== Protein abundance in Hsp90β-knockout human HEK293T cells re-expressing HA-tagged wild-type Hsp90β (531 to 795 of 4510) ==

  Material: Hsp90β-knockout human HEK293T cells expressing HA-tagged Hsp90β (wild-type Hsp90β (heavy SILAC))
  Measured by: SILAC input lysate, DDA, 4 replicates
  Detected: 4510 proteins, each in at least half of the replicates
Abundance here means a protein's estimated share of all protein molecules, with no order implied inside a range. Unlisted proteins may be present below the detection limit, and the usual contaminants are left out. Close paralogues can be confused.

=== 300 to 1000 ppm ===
  ARPC3
  ATP5IF1
  ATP5PB
  DDX5
  DUT
  DYNLRB1
  EIF3A
  ERP44
  FUBP1
  GAMT
  GARS1
  HDDC2
  IARS1
  JPT2
  LAMTOR1
  LMAN1
  MAT2B
  MIX23
  MYCBP
  NAMPT
  NDUFA8
  PDHB
  PFDN6
  PIN1
  PPM1G
  PPP1R14B
  PRPS2
  PSMC5
  PSMD13
  PSMD6
  PSME2
  RBM8A
  RPL38
  RPN1
  RPS26
  S100A10
  S100A13
  SARS1
  SEC13
  SEPHS1
  SEPTIN7
  SGTA
  SIGMAR1
  SRSF3
  TARS1
  TFG
  TMA7/TMA7B
  TMED9
  TMEM205
  TMSB4X
  TRAP1
  UBE2H
  WDR1

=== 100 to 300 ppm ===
  AASDHPPT
  ABCE1
  ABHD14B
  ACADM
  ADI1
  AIFM1
  AIMP2
  AIP
  ALDH18A1
  ALDH1B1
  ALDH2
  ANXA11
  ANXA7
  ARCN1
  ARPC5
  ASNS
  ATP5F1C
  ATP6V0C
  ATP6V1A
  ATP6V1G1
  BCCIP
  BLMH
  BLVRA
  BLVRB
  BUB3
  CAPZA2
  CDO1
  CERS2
  CIAO2B
  CIAPIN1
  CISD2
  CKAP4
  CKS2
  CLTA
  CMPK1
  CNBP
  COPA
  COPB1
  COPS2
  COPS8
  COX6B1
  CRKL
  CSNK2B
  CYC1
  DARS1
  DARS2
  DCTN1
  DDOST
  DNAJA2
  DNAJB11
  DPH5
  DPY30
  DPYSL2
  ECI1
  EEF1E1
  EIF2S3
  EIF3B
  EIF3C/EIF3CL
  EIF3D
  EIF3E
  EIF3H
  EIF4B
  EIF6
  ENY2
  FAF2
  FAM162A
  FARSA
  FDPS
  FKBP2
  FLNA
  FUS
  GABARAP/GABARAPL1
  GART
  GLA
  GLRX
  GMPS
  GNG12
  GNPDA1
  GRB2
  GSR
  GSTM2
  H4C1
  HADHA
  HAT1
  HEBP2
  HINT2
  HNRNPA0
  HSPA4L
  HYPK
  IDH1
  IDH2
  IDH3A
  IDI1
  IFT27
  IGF2BP1
  ILF2
  IPO5
  ISYNA1
  JPT1
  KCTD12
  KDELR2
  KIF5B
  LAMP2
  LARS1
  LSM7
  LSM8
  LYPLA2
  MANF
  MAP1LC3B/MAP1LC3B2/MAP1LC3A
  MARS1
  MCFD2
  MCM2
  MCM3
  MCM6
  MCTS1
  MMGT1
  MYL12A/MYL12B/MYL9
  NAA10
  NAA50
  NARS1
  NAXE
  NDUFA4
  NDUFAB1
  NIPSNAP1
  NPEPPS
  NPM3
  NUBP2
  PAFAH1B3
  PAK2
  PCNP
  PDAP1
  PDCD6IP
  PDHA1
  PFAS
  PGP
  PGRMC2
  PITPNB
  PLIN3
  PMVK
  PPIH
  PPIL1
  PPIL3
  PPP1CA
  PPP1R2/PPP1R2B
  PRMT5
  PRPF19
  PRPS1
  PRPSAP2
  PSAP
  PSMC2
  PSMD1
  PSMD3
  PYCR1
  RAB10
  RAB2A
  RNH1
  RPL13A
  RPL28
  RPL34
  RPL35A
  RPN2
  RSU1
  RTRAF
  SCAMP3
  SCARB2
  SCRN1
  SDCBP
  SDHB
  SEC61B
  SEPTIN11
  SF3A3
  SF3B5
  SH3BGRL3
  SKIC8
  SLC16A1
  SLC25A10
  SLC25A6
  SLC38A2
  SMAP
  SND1
  SNRPD3
  SNX2
  SNX3
  SRM
  SRSF2
  STUB1
  SUMO1
  SYNCRIP
  TARDBP
  TIMM8A
  TIMM9
  TOMM34
  TOMM70
  TPM4
  TRMT112
  TTC1
  TUBB6
  TXN2
  TXNL1
  TXNRD1
  UBE2C
  UBXN1
  UCK2
  UQCRH
  UQCRQ
  VAPA
  VAPB
  VPS29
  WARS1
  XPO1
  YBX3
  ZMPSTE24